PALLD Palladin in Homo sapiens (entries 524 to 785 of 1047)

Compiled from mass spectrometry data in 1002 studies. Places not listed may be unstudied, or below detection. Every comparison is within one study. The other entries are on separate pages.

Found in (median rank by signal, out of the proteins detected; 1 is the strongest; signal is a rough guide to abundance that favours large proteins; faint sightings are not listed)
- liver: #2800 of 4700 (12 studies, middle half 1600 to 3000)
- A1847 cells: #2700 of 4400 (1 study)
- KYSE-270 cells: #3700 of 8300 (1 study)
- Huh7 xenograft tumor (Homo sapiens with Mus musculus): #2700 of 4400 (1 study)
- Panc-1 cells: #3400 of 7000 (2 studies, 3100 to 3800)
- OE33 cells: #3000 of 5500 (1 study)
- stratum corneum: #2400 of 3500 (1 study)
- Ewing sarcoma xenograft tumors (Homo sapiens with Mus musculus): #3100 of 5600 (1 study)
- diffuse intrinsic pontine glioma cells: #2600 of 4100 (1 study)
- induced pluripotent stem cells: #3700 of 7800 (12 studies, middle half 2700 to 4300)
- cortical organoids: #2900 of 4900 (3 studies, 980 to 3300)
- proximal tubular epithelial cells: #3400 of 6400 (1 study)
- SK-BR-3 cells: #3200 of 5700 (2 studies, 2500 to 3800)
- brainstem: #2700 of 4000 (1 study)
- HT-29 cells: #4100 of 9100 (3 studies, 990 to 6100)
- H9 embryonic stem cells: #2900 of 4600 (1 study)
- cerebral cortex: #3300 of 6200 (2 studies, 3300 to 3400)
- iPSC-derived midbrain progenitor cells: #3500 of 6700 (1 study)
- cultured cancer cells: #4000 of 8300 (1 study)
- MOLT-4 cells: #3300 of 5600 (2 studies, 2300 to 4300)
- LS174T cells: #3000 of 4700 (2 studies, 2000 to 4000)
- aortic endothelial cells: #4100 of 8600 (1 study)
- LP-1 cells: #4000 of 8100 (1 study)
- AsPC-1 cells: #3600 of 6700 (1 study)
- MDA-MB-415 cells: #2800 of 4000 (1 study)
- dentate gyrus: #3100 of 4900 (1 study)
- Huh7 cells (Homo sapiens with SARS coronavirus): #3600 of 6500 (1 study)
- intracellular in epithelial cells (Pseudomonas aeruginosa with Homo sapiens): #2900 of 4200 (1 study)
- perirhinal cortex: #3200 of 4900 (1 study)
- GP2d cells: #3600 of 6200 (1 study)
- CA1 region of hippocampus: #3300 of 5300 (1 study)
- MM.1S cells: #3800 of 6800 (5 studies, 1600 to 4300)
- gastric cancer cell lines: #4000 of 7500 (1 study)
- iPSC-derived microglia: #3800 of 6700 (2 studies, 3300 to 4400)
- SK-N-BE(2) cells: #3500 of 5600 (1 study)
- PEO1 cells: #3700 of 6300 (1 study)
- U937 cells: #4100 of 7300 (1 study)
- ovarian clear cell carcinoma cells: #3700 of 6100 (1 study)
- RC-K8 cells: #4200 of 7800 (1 study)
- lymphoma cell lines: #4600 of 9100 (1 study)
- double-positive cells: #3600 of 5800 (1 study)
- OV231 cells: #4100 of 7200 (1 study)
- LGG275 astrocytoma cells: #3500 of 5300 (1 study)
- SW620 cells: #4300 of 7900 (1 study)
- intestinal epithelial cell monolayers: #3600 of 5500 (1 study)
- prostate cancer cells: #4800 of 9600 (1 study)
- MIA PaCa-2 cells: #3400 of 4900 (1 study)
- SK-N-BE(2) cells (Homo sapiens with Human alphaherpesvirus 3): #3700 of 5600 (1 study)
- enteroids: #3900 of 6300 (1 study)
- THP-1 macrophages (Homo sapiens with Vaccinia virus): #4200 of 7200 (1 study)
- K029A cells: #3900 of 6300 (1 study)
- prefrontal cortex: #4600 of 8500 (1 study)
- HepG2 cells: #4500 of 8200 (6 studies, 1000 to 5600)
- A2780 cells: #4000 of 6300 (2 studies, 3300 to 4700)
- neurons: #3900 of 5800 (1 study)
- SW480 cells: #4600 of 7900 (3 studies, 1400 to 6100)
- cardiac endothelial cells: #4700 of 8400 (1 study)
- BE(2)-C cells: #4500 of 7400 (1 study)
- prostate cancer organoids: #4400 of 7100 (1 study)
- jejunal mucosa: #4300 of 6400 (1 study)
- HMy2.C1R cells: #4900 of 7700 (1 study)
- LNCaP AI cells: #4700 of 6700 (1 study)
- hESC-derived organoids: #4800 of 7200 (1 study)
- NCI-H2030 cells: #5200 of 7900 (1 study)
- KBM-7 cells: #5100 of 7500 (1 study)
- PSN1 cells: #5800 of 8900 (1 study)
- trophectoderm-like cells: #5800 of 8600 (1 study)

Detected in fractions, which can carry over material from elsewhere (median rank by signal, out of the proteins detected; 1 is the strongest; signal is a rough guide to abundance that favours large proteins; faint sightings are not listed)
- U2OS cells, microtubule-enriched residue: #150 of 2800 (1 study)
- iPSC-derived astrocytes, extracellular vesicles: #210 of 3600 (1 study)
- aorta, heparin cation exchange peak: #160 of 1900 (1 study)
- cancer-associated myofibroblasts, culture medium: #120 of 1000 (1 study)
- aorta, anion exchange late peak: #130 of 1200 (1 study)
- iPSC-derived cardiac fibroblast matrix, decellularized extracellular matrix: #280 of 5700 (1 study)
- iPSC-derived astrocytes, extracellular vesicles (Homo sapiens with JC polyomavirus): #230 of 3600 (1 study)
- aorta, anion exchange early peak: #130 of 1200 (1 study)
- placenta, extracellular matrix: #140 of 1100 (1 study)
- aorta, whole extract: #160 of 1200 (1 study)
- foreskin fibroblasts, cytoplasm: #420 of 5900 (1 study)
- fibroblasts, nucleus: #440 of 6600 (1 study)
- engineered vascular tissue, ECM-enriched extract (guanidine): #520 of 7800 (1 study)
- myotubes, culture medium: #300 of 2500 (1 study)
- fibroblasts, nucleus (Homo sapiens with Murine respirovirus): #500 of 6600 (1 study)
- bone marrow mesenchymal stem cells, culture medium: #190 of 870 (1 study)
- RPE1 cells, DNA-protein cross-links: #330 of 2200 (1 study)
- N/TERT keratinocytes, cell surface: #390 of 2800 (1 study)
- myoblasts, membranes: #420 of 3000 (1 study)
- iPSC-derived astrocytes, culture medium: #490 of 3100 (1 study)
- engineered vascular tissue, soluble extract: #880 of 8100 (1 study)
- fibroblasts, mitochondria: #490 of 2300 (1 study)
- iPSC-derived motor neurons, synaptosomes: #600 of 3300 (1 study)
- stomach, ultrafiltrate below 10 kDa: #430 of 1700 (1 study)
- Huh7 cells, cytoplasm: #810 of 5700 (1 study)
- A549 cells, early endosomes (Homo sapiens with Influenza A virus): #940 of 7400 (1 study)
- fibroblasts, cytosol: #900 of 6100 (1 study)
- fibroblasts, cytosol (Homo sapiens with Murine respirovirus): #890 of 5900 (1 study)
- cerebral cortex, microvessels: #900 of 6100 (1 study)
- cancer-associated fibroblasts, culture medium: #780 of 4100 (1 study)
- HUVEC, culture medium: #740 of 3100 (1 study)
- HCT116 cells, membranes: #830 of 3800 (1 study)
- glioblastoma cells, mitochondria-associated membranes: #1200 of 7500 (1 study)
- IMR-90 cells, insoluble fraction: #1200 of 7300 (1 study)
- fibroblasts, organelles (Homo sapiens with Murine respirovirus): #1200 of 6700 (1 study)
- virions (Human betaherpesvirus 5 with Homo sapiens): #780 of 2800 (1 study)
- MRC-5 cells, membranes: #800 of 2800 (1 study)
- fibroblasts, organelles: #1200 of 6700 (1 study)
- HBEC34-KT cells, culture medium: #1100 of 5000 (1 study)
- angular gyrus, sarkosyl-insoluble fraction: #1300 of 7500 (1 study)
- ASC52telo cells, extracellular vesicles: #940 of 3700 (1 study)
- MDA-MB-231 cells, membranes: #1000 of 4300 (1 study)
- Jurkat cells, extracellular vesicles: #1100 of 4600 (1 study)
- 16HBE14o- cells, microvesicles: #1000 of 3800 (1 study)
- vascular smooth muscle cells, extracellular vesicles: #1100 of 3900 (1 study)
- RPE1 cells, chromatin: #1200 of 4600 (1 study)
- A549 cells, late endosomes (Homo sapiens with Influenza A virus): #1900 of 7200 (1 study)

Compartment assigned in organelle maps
- dense cytosol: MRC-5 cells, fibroblasts
- cytoplasm: MRC-5 cells, fibroblasts

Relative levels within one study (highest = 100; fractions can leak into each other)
- central nervous system cancer cell lines 100, kidney cancer cell lines 89, soft tissue cancer cell lines 60, esophagus cancer cell lines 50, down to haematopoietic and lymphoid cancer cell lines 9
- HCC1937 cells 100, HCC1954 cells 45, HCC1569 cells 39, HCC70 cells 33, down to SK-BR-3 cells 20
- SUM149PT cells 100, HCC38 cells 88, HCC1143 cells 62, MDA-MB-157 cells 59, down to CAL-51 cells 31
- neural progenitor cells 100, cortical neurons 49, induced pluripotent stem cells 20
- hepatic stellate cells 100, liver sinusoidal endothelial cells 8, Kupffer cells 1
- foreskin fibroblasts 100, embryoid bodies 50, induced pluripotent stem cells 13
- RKO cells 100, induced pluripotent stem cells 95, HT-29 cells 36
- foreskin fibroblasts 100, embryoid bodies 72, embryonic stem cells 35
- embryoid bodies 100, foreskin fibroblasts 99, embryonic stem cells 34
- Caki-2 cells 100, A-498 cells 45, ACHN cells 27, Caki-1 cells 19
- RPMI-7951 cells 100, SK-MEL-3 cells 76, SK-MEL-1 cells 39, SH-4 cells 33, down to A375 cells 16
- HPB-ALL cells 100, TMD5 cells 8, Kasumi-9 cells 7, COG-LL-332h cells 7, down to MHH-CALL-2 cells 4
- COR-L24 cells 100, SU.86.86 cells 77, TT cells 47, KYSE-270 cells 38
- foreskin fibroblasts 100, 2102Ep cells 15
- fibroblastic foci 100, mature scar 40, lung alveoli 19
- iPSC-derived endothelial cells 100, HUVEC 11, induced pluripotent stem cells 7
- fractions of trophectoderm stem cells: whole 100, extracellular vesicles 24, nanovesicles 22
- CAL-33 cells 100, HEK293T cells 12, Jurkat cells 7, SK-N-AS cells 7
- RPE1 cells 100, U2OS cells 99, HCT116 cells 55, HEK293T cells 16
- PH5CH hepatocytes 100, HLF cells 82, SNU-387 cells 76, HLE cells 43, down to HepG2 cells 4
- LPS141 cells 100, NCI-H1975 cells 89, SK-MEL-2 cells 46, BLM cells 37, down to NCI-H2030 cells 6
- cancer-associated fibroblasts culture medium 100, colorectal cancer cell lines culture medium 22, pancreatic cancer cell lines culture medium 20, lung cancer cell lines culture medium 20
- HPAC cells 100, SW1990 cells 90, Panc 10.05 cells 43, AsPC-1 cells 19, down to MIA PaCa-2 cells 1
- U2OS cells 100, A549 cells 35, GAMG cells 35, Jurkat cells 3, down to HepG2 cells 1
- PH5CM-LTb1 cells 100, PH5CH cells 73, PH5CH-LTm cells 61, HLF cells 60, down to HepG2 cells 3
- NCI-H1975 cells culture medium 100, NCI-H1437 cells culture medium 44, NCI-H23 cells culture medium 24
- astrocytes 100, GIN31 cells 92, GIN28 cells 67, GIN8 cells 36
- pancreatic stellate cells 100, PANC-1 and stellate cell co-culture 15
- pancreatic stellate cells 100, PANC-1 and stellate cell co-culture 25
- SK-OV-3 cells 100, KURAMOCHI cells 76, NIH:OVCAR-3 cells 46, CaOV3 cells 33, down to ES-2 cells 8
- gastric tumor stroma 100, gastric tumor tissue immune cells 13, gastric tumor tissue 6
- MCF-12F cells mitochondria 100, MDA-MB-231 cells mitochondria 15, T47D cells mitochondria 1
- MCF10A cells 100, MDA-MB-231 cells 79, BT-549 cells 22
- fractions of HEK293T cells: REEP5-positive ER membrane vesicles 100, whole 57, microsomes 43
- fractions of HEK293T cells: SEC61b-positive ER membrane vesicles 100, whole 54, microsomes 48

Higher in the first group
- human A1847 ovarian cancer cells | dBET6-resistant vs parental | 5.1-fold (n=4)
- human A1847 ovarian cancer cells | thalidomide-degrader-resistant vs parental | 5-fold (n=4)
- human A549 lung adenocarcinoma cells | bleomycin (60 ug/mL, 72 h) vs DMSO control | 1.8-fold (n=5)
- primary human alveolar type 2 epithelial cells cultured in decellularized human lung slices (newly synthesized proteins) | TGF-β1 (2 ng/ml, days 7-13) vs untreated, both at day 13 | 8.2-fold (n=4)
- human ASC/TERT1 adipose-derived mesenchymal stem cells carrying an empty vector | osteogenic induction for 14 days vs growth medium (day 0), mock control cells | 3.2-fold (n=3)
- human ASC/TERT1 adipose-derived mesenchymal stem cells carrying a control shRNA vector | osteogenic induction for 14 days vs growth medium (day 0), control shRNA cells | 3.9-fold (n=3)
- surgically resected breast tissue from patients with triple-negative breast cancer | triple-negative breast tumor vs matched adjacent non-tumor tissue | 2-fold (n=9)
- human Calu-3 cells | SARS-CoV-2 infection (24 h) vs mock | 1.5-fold (n=3)
- colorectal carcinoma tissue vs colorectal adenoma tissue | colorectal cancer vs adenoma | 1.9-fold (n=30)
- human cultured cell line | CHIP knockout vs wild type, both with DMSO | 3.8-fold (n=3)
- human cultured cell line | CHIP knockout vs wild type, both treated with 17-AAG | 4.2-fold (n=3)
- embryoid bodies differentiated from human hi12 iPSCs vs human hi12 induced pluripotent stem cells | embryoid bodies vs iPSCs | 3.7-fold (n=3)
- embryoid bodies differentiated from human H9 embryonic stem cells vs human H9 embryonic stem cells | embryoid body differentiation vs undifferentiated stem cells | 2-fold (n=3)
- embryoid bodies differentiated from human HS980 embryonic stem cells vs human HS980 embryonic stem cells | embryoid body differentiation vs undifferentiated stem cells | 2.8-fold (n=3)
- pan-cytokeratin-positive keratinocytes laser-microdissected from FFPE skin biopsies of people | toxic epidermal necrolysis vs healthy skin | 1.8-fold (n=5)
- human EW-22 Ewing sarcoma cells with doxycycline-inducible EWSR1-FLI1 shRNA | doxycycline-induced EWSR1-FLI1 knockdown vs untreated | 1.7-fold (n=3)
- human GSC456 glioblastoma stem cells | YRDC knockdown vs control knockdown, both in high threonine medium | 1.4-fold (n=4)
- human H1944 lung adenocarcinoma cells grown after hormone deprivation | hydrocortisone (2.75 µM, 48 h) vs vehicle | 2-fold (n=3)
- human HCCLM3 hepatocellular carcinoma cells | TGFB1 (10 ng/mL, 48 h) vs untreated | 2.5-fold (n=3)
- human HCT116 colorectal cancer cells | BRG1 knockout after 8 months vs early time point | 1.6-fold (n=2)
- human HCT116 colorectal cancer cells | CSC-enriched spheroids in serum-free 3D culture vs adherent parental cells in serum-containing medium | 5.2-fold (n=3)
- human HEK293 cells | COX6B1 knockout vs wild type | 1.7-fold (n=3)
- human HEK293 cells | ATP5F1B knockout vs wild type | 2.5-fold (n=3)
- human HEK293 cells | SDHA knockout vs control | 2.3-fold (n=3)
- human HEK293T cells | chronic heat stress 39 °C for 4 days vs 37 °C, Hsp90α knockout | 2-fold (n=3)
- human HEK293T cells | chronic heat stress 39 °C for 4 days vs 37 °C, Hsp90β knockout | 1.7-fold (n=3)
- CD34-positive hematopoietic stem cells from mobilized peripheral blood of healthy donors, expanded in vitro | 14 days on 2D polystyrene vs day 0 | 2.8-fold (n=4)
- CD34-positive hematopoietic stem cells from mobilized peripheral blood of healthy donors, expanded in vitro | 14 days on 3D PDMS scaffolds vs day 0 | 3.1-fold (n=4)
- immature hepatocytes (day 16 of differentiation) derived from human embryonic stem cells | HNF4A DNA-binding domain deletion vs wild type, at day 16 | 1.7-fold (n=4)
- human HepG2 cells | PRMT6 knockout vs none, both in JMJD5 knockout cells | 1.5-fold (n=3)
- human HT-1080 fibrosarcoma cells | elesclomol with CuCl2 vs vehicle (DMSO) | 1.4-fold (n=3)
- human hTERT RPE-1 retinal pigment epithelial cells | ionizing radiation-induced senescence vs proliferating cells | 1.9-fold (n=4)
- proliferative early-passage human IMR90 lung fibroblasts | Inflachromene (5 days) vs untreated | 1.7-fold (n=3)
- induced hepatocytes differentiated from human iPSCs in culture vs human induced pluripotent stem cells | induced hepatocytes vs iPSCs, both control | 6.2-fold (n=5)
- human hiPSC-derived Ngn2-induced neurons vs human hiPSCs | Ngn2-induced neurons (18 days) vs hiPSCs | 2-fold (n=2)
- human iPSC-derived NGN2-induced glutamatergic neurons | differentiation time point 10 vs time point 1 | 3-fold (n=2)
- H9 human embryonic stem cells differentiating into induced neurons by NGN2 induction | day 1 vs day 0 of neuronal differentiation | 2.1-fold (n=2)
- H9 human embryonic stem cells differentiating into induced neurons by NGN2 induction | day 2 vs day 0 of neuronal differentiation | 2.4-fold (n=2)
- H9 human embryonic stem cells differentiating into induced neurons by NGN2 induction | day 4 vs day 0 of neuronal differentiation | 2-fold (n=2)
- H9 human embryonic stem cells differentiating into induced neurons by NGN2 induction | day 6 vs day 0 of neuronal differentiation | 1.6-fold (n=2); this study has 2 more such comparisons
- human iPSC-derived cells carrying doxycycline-inducible NGN2, cultured feeder-free | day 14 of neuronal induction vs undifferentiated iPSCs | 1.6-fold (n=3)
- laser-microdissected inner epidermis (excluding stratum corneum) of human skin biopsies | lesional vs non-lesional skin of psoriasis patients | 1.7-fold (n=8)
- laser-microdissected inner epidermis (excluding stratum corneum) of human skin biopsies | lesional psoriasis skin vs healthy control skin | 2-fold (n=8)
- decellularized extracellular matrix deposited by iPSC-derived cardiac fibroblasts | pro-fibrotic conditions (no bFGF, higher seeding density) vs control (bFGF) | 9-fold (n=3)
- human iPSC-derived cardiomyocytes | day 60 vs day 5 of maturation, wild type | 7.1-fold (n=3)
- human iPSC-derived cardiomyocytes | day 60 vs day 5 of maturation, cTnC D65A mutant | 2.7-fold (n=3)
- human iPSC-derived endothelial cells vs human induced pluripotent stem cells | iPSC-derived endothelial cells (day 21) vs undifferentiated iPSCs | 10-fold (n=3)
- human induced pluripotent stem cells differentiated into keratinocytes in culture | day 17 of differentiation vs day 0 | 5.9-fold (n=5)
- human induced pluripotent stem cells differentiated into keratinocytes in culture | passage 0 vs day 17 of differentiation | 2.9-fold (n=5)
- human KOLF2.1J iPSCs differentiated into neurons in culture | day 3 of neuronal differentiation vs undifferentiated iPSCs | 1.9-fold (n=5)
- human NGN3-inducible iPSC-derived neurons (NGN3m line) differentiated in culture | day 1 vs day 0 of doxycycline-induced NGN3 differentiation | 2.1-fold (n=3)
- human NGN3-inducible iPSC-derived neurons (NGN3m line) differentiated in culture | day 3 vs day 0 of doxycycline-induced NGN3 differentiation | 1.6-fold (n=3)
- formalin-fixed paraffin-embedded kidney transplant biopsies from patients | polyomavirus BK nephropathy vs stable graft function control | quantified only in BK nephropathy (n=5, technical repeats)
- culture medium of human kidney PDGFRβ+ mesenchymal cells | TGF-β1 (96 h) vs untreated | 1.4-fold (n=3)
- liver tissue from patients with hepatocellular carcinoma | hepatocellular carcinoma tumor vs adjacent non-tumor tissue | 2.8-fold (n=124)
- formalin-fixed paraffin-embedded liver tissue from patients with hepatocellular carcinoma | lymphocyte-rich hepatocellular carcinoma vs adjacent normal tissue | 1.8-fold (n=13)
- immune cell-depleted cell pellets (tumor, hepatocyte and stromal cells) from liver tissue of patients with hepatocellular carcinoma | hepatocellular carcinoma tumor vs adjacent non-tumorous liver | 2-fold (n=29)
- RIPA-soluble protein fraction of human liver tissue | severe alcohol-related hepatitis vs healthy liver | 7-fold (n=11)
- RIPA-soluble protein fraction of human liver tissue | alcohol-related cirrhosis vs healthy liver | 3.9-fold (n=11)
- 3D primary human hepatocyte liver spheroids | free fatty acids vs normal medium | 1.9-fold (n=6)
- human LX2 hepatic stellate cells | TGFb vs serum-free medium alone | 1.6-fold (n=3)
- conditioned medium of human LX-2 hepatic stellate cell line | TGF-β1 vs untreated | 1.5-fold (n=4)
- monocyte-derived myeloid cells from healthy human blood donors vs monocytes from healthy human blood donors | M2 macrophages vs monocytes | 46-fold (n=3)
- human MCF10A cells | TGF-β1 (10 days) vs untreated | 3.2-fold (n=2)
- human MCF-7 breast cancer cells | FGF2 (24 h) vs control | 6.7-fold (n=3)
- human MCF-7 breast cancer cells | FGF4 (24 h) vs control | 6.2-fold (n=3)
- human MCF7 breast cancer cells | tamoxifen-resistant (TAMR) cells with 4-hydroxytamoxifen vs parental cells in normal medium | 1.9-fold (n=3)
- human MDA-MB-231 triple-negative breast cancer cells | cisplatin-resistant vs cisplatin-sensitive | 1.5-fold (n=3)
- human MO3.13 oligodendroglial cell line | PMA (96 h) vs untreated | 2.6-fold (n=3)
- human MO3.13 oligodendroglial cell line | PMA vs untreated | 2.2-fold (n=3)
- human NCI-H1975 lung carcinoma cells | TGF-beta (24 h) vs unstimulated | 2.3-fold (n=3)
- neural progenitor cells differentiated from human induced pluripotent stem cells vs human induced pluripotent stem cells | neural progenitor cells vs pluripotent stem cells | 5-fold (n=6)
- human OCI-Ly7 diffuse large B cell lymphoma cells | EZH2 inhibitor vs DMSO | 1.9-fold (n=4)
- human OPM2 multiple myeloma cells | 3 nM carfilzomib (16 h) vs DMSO | 1.4-fold (n=3)
- human PANC-1 pancreatic cancer cells | RMC-7977 (168 h) vs DMSO | 1.9-fold (n=3)
- formalin-fixed paraffin-embedded pancreas tissue from people | acinar cell carcinoma vs normal | 12-fold (n=9)
- formalin-fixed paraffin-embedded pancreas tissue from people | pancreatoblastoma vs normal | 9.5-fold (n=9)
- formalin-fixed paraffin-embedded pancreas tissue from people | pancreatic ductal adenocarcinoma vs normal | 99-fold (n=9)
- laser-microdissected cells from formalin-fixed prostate tissue of a patient with signet ring cell carcinoma | signet ring carcinoma cells vs non-cancerous epithelial cells | 2.1-fold (n=3)
- human induced pluripotent stem cell-derived retinal pigment epithelium monolayers | 48 h after enzymatic dissociation vs undissociated monolayer | 1.4-fold (n=3)
- human RPE1 cells arrested in G1 with palbociclib | palbociclib 6 days vs 2 days | 1.4-fold (n=3)
- human SH-SY5Y neuroblastoma cells | FT671 vs DMSO, undifferentiated | 1.7-fold (n=3)
- human SKOV3-IP1 ovarian cancer cells | 500 nM decitabine vs untreated | 1.7-fold (n=3)
- formalin-fixed paraffin-embedded soft tissue sarcoma tumours from patients | leiomyosarcoma vs undifferentiated pleomorphic sarcoma | 2-fold (n=10)
- human pluripotent stem cells differentiating into cerebral organoids | 4 days vs 0 min of differentiation | 1.5-fold (n=4)
- human pluripotent stem cells differentiating into cerebral organoids | 8 days vs 0 min of differentiation | 1.7-fold (n=4)
- human SW1222 colorectal cancer cells | acidic pH 6.4 vs pH 7.4, both in hypoxia | 1.7-fold (n=3)
- syncytiotrophoblasts differentiated in culture from human trophoblast stem cells | BAP1 overexpression vs control, after syncytiotrophoblast differentiation | 2.2-fold (n=3)
- laser-microdissected grey matter of temporal cortex from human post-mortem brain | semantic dementia vs non-demented controls | 1.7-fold (n=22)
- post-mortem middle temporal lobe grey matter from human donors | early-onset Alzheimer's disease vs age-matched cognitively unimpaired younger controls | 1.9-fold (n=11)
- post-mortem middle temporal lobe grey matter from human donors | late-onset Alzheimer's disease vs age-matched cognitively unimpaired older controls | 1.6-fold (n=31)
- formalin-fixed paraffin-embedded testis biopsies from men with azoospermia | hypospermatogenesis vs obstructive azoospermia with normal spermatogenesis | 4.3-fold (n=9)
- formalin-fixed paraffin-embedded testis biopsies from men with azoospermia | Sertoli cell only syndrome vs obstructive azoospermia with normal spermatogenesis | 6.3-fold (n=9)
- human naive pluripotent stem cells differentiated in 2D culture toward trophectoderm | 2% DMSO vs N2B27 medium without DMSO | 4.8-fold
- chromatin fraction of human U2OS cells | H2O2 (5 min) vs untreated | 1.6-fold (n=4)
- human VL-17A cells (HepG2 derivative overexpressing alcohol dehydrogenase and CYP2E1) | 100 mM ethanol for 48 h vs untreated | 1.8-fold (n=5)

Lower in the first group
- human 22Rv1 prostate cancer cells vs human RWPE-1 benign prostate epithelial cells | 22Rv1 prostate cancer cells vs benign RWPE-1 cells, both in MEM | 1.6-fold (n=3)
- adrenal gland tissue from children | adrenocortical tumour vs normal adrenal tissue | 2.7-fold (n=32)
- human ARPE-19 retinal pigment epithelial cells | Y-39983 ROCK inhibitor (1 µM, 48 h) vs vehicle control | 1.7-fold (n=3)
- primary human brain astrocytes cultured from healthy cortical tissue | SARS-CoV-2 infection vs mock | 2.3-fold (n=3)
- primary human brain astrocytes cultured from healthy cortical tissue | HIV-1 and SARS-CoV-2 co-infection vs mock | 2.9-fold (n=3)
- human bone marrow-derived mesenchymal stromal cells expanded in culture | adipogenic differentiation (14 days) vs undifferentiated | 2.2-fold (n=5)
- human BT474 breast cancer cells | 20 µM E2 vs untreated | 1.9-fold (n=4)
- human BT-549 breast cancer cells vs human MCF-10A breast epithelial cells | BT-549 triple-negative breast cancer cells vs non-tumorigenic MCF-10A cells | 4.4-fold (n=9)
- 10-week cortical organoids differentiated from human induced pluripotent stem cells vs human induced pluripotent stem cells (UCLiOO017-A-1 line) | cortical organoids (BrainPhys medium) vs undifferentiated iPSCs | 1.6-fold (n=3)
- cultured human cells (FamC set) | Torin plus ATR inhibitor vs Torin alone | 1.4-fold (n=4)
- cultured human cells (FamB set) | Torin plus CK2 inhibitor vs Torin alone | 1.3-fold (n=4)
- cultured human cells (FamB set) | Torin plus ATR inhibitor vs Torin alone | 1.3-fold (n=4)
- cultured human cells | FBL knockdown vs scrambled control, 96 h | 1.4-fold (n=3)
- human Daoy medulloblastoma cells | LIN28B siRNA vs non-targeting control siRNA | 1.7-fold (n=3)
- extracellular matrix purified from cultured human dermal fibroblasts with inducible shRNA, treated with sorbitol | doxycycline-induced anti-PRSS35 shRNA vs anti-PRSS35 shRNA without doxycycline (DMSO) | 1.5-fold (n=3)